SNX12 (PX domain-containing protein) in Gallus gallus

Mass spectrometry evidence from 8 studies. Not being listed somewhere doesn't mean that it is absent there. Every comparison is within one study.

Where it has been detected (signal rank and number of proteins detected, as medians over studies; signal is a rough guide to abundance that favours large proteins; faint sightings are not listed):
- brain: no. 860 of 6300 (1 study)
- embryonic fibroblasts: no. 690 of 2300 (1 study)
- liver: no. 1100 of 5300 (1 study)
- midbrain: no. 1400 of 5800 (1 study)
- DT40 cells: no. 2000 of 5100 (2 studies, 1500 to 2500)
- bursa of Fabricius (Gallus gallus with Reticuloendotheliosis virus): no. 2900 of 5600 (1 study)

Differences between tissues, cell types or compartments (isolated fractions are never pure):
- Gallus gallus embryo cells; migrasomes (collagen) vs cell body: 2.1× lower (n=3)
- Gallus gallus embryo cells; migrasomes (trypsin) vs cell body: 2.2× lower (n=2)